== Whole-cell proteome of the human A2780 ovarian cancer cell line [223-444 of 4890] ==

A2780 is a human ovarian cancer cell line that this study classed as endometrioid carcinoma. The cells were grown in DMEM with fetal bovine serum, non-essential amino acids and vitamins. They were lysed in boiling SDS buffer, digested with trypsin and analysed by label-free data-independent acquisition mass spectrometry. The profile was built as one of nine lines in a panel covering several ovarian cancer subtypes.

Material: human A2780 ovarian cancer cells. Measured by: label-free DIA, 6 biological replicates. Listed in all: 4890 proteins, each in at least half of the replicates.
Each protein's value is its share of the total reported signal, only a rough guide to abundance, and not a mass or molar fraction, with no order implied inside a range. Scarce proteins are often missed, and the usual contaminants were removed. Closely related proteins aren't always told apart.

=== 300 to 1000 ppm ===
• AARS1
• ACLY
• ACOT7
• ACTL6B/ACTL6A
• ALDH7A1
• ALDOC
• ALPP
• AMPD2
• ANP32B
• ANP32E
• AP1B1
• APEX1
• API5
• ARMC9
• ARPC4
• ASNS
• ATP1A1
• ATP5F1C
• ATP5F1D
• ATP5PD
• ATP5PO
• BANF1
• BOLA2
• BSG
• CAD
• CALM1/CALM2/CALM3
• CAND1
• CANX
• CAPZB
• CARS1
• CAST
• CAVIN1
• CBX3
• CCT2
• CCT3
• CCT4
• CCT6A
• CKB
• CKMT1A
• CMPK1
• COPA
• COPB1
• COX5B
• CSE1L
• CSTB
• CUL5
• CYCS
• DARS1
• DDX17
• DDX21
• DDX3X
• DDX5
• DEK
• DPY30
• DUT
• EBP
• ELAVL1
• EPRS1
• ERH
• ESD
• ETF1
• EWSR1
• FABP5
• FDPS
• FEN1
• FH
• FKBP10
• FKBP1A
• FKBP3
• FKBP4
• FLNA
• FUS
• GART
• GDI2
• GLO1
• GLRX3
• GMPS
• GOT1
• GOT2
• GSR
• GSTO1
• HDGF
• HMGA1
• HMGA2
• HMGB1
• HNRNPA3
• HNRNPR
• HSPA1A/HSPA1B
• HSPA4
• HSPB1
• IARS1
• IDH1
• IGF2BP1
• ILF3
• IRGQ
• ISYNA1
• ITGB1
• KHDRBS1
• KPNB1
• LAMP1
• LAP3
• LBR
• LMAN1
• LMNB1
• LONP1
• LSM3
• MACROH2A1
• MACROH2A2
• MCM2
• MCM3
• MTHFD1
• NACA
• NAMPT
• NAP1L1
• NARS1
• NASP
• NME2
• NONO
• NOP2
• NSD2
• NUDT5
• OLA1
• P4HB
• PABPC4
• PAFAH1B2
• PAICS
• PARP1
• PCBP2
• PCBP3/PCBP1/PCBP2
• PCK2
• PFAS
• PFDN2
• PGAM1
• PGRMC1
• PHB2
• PPAT
• PPP2CB/PPP2CA
• PPP2R1A
• PRDX2
• PRKCSH
• PRMT1
• PSIP1
• PSMA1
• PSMA2
• PSMA3
• PSMA4
• PSMA6
• PSMA7
• PSMC1
• PSMC2
• PSMC4
• PSMD8
• PSME2
• PTBP1
• PTK2
• PTMS
• RAB11A/RAB11B
• RABL3
• RANBP1
• RBM4B/RBM4
• RCC1
• RPL10
• RPL10A
• RPL12
• RPL22
• RPL28
• RPL36
• RPL5
• RPLP1
• RPLP2
• RPN1
• RPS23
• RPS26
• RPS27/RPS27L
• RPS29
• RPS5
• RSU1
• RUVBL1
• RUVBL2
• S100A13
• SBF1
• SDHB
• SEPTIN2
• SERBP1
• SET
• SF3B1
• SHMT2
• SLC35B2
• SLC3A2
• SND1
• SNRPD1
• SRM
• SRP9
• SRRM2
• SRSF1
• SRSF9
• SSR1
• ST13
• STOML2
• SUPT16H
• SYNCRIP
• TALDO1
• TERF2IP
• TFRC
• TIA1/TIAL1
• TNPO1
• TP53BP1
• TPM4
• TRAP1
• U2AF2
• UBA1
• UBE2K
• UBE2M
• UBE2V1
• UCHL5
• USP14
• VAT1
• VDAC1
• YARS1
• YBX1
• YWHAE
• YWHAG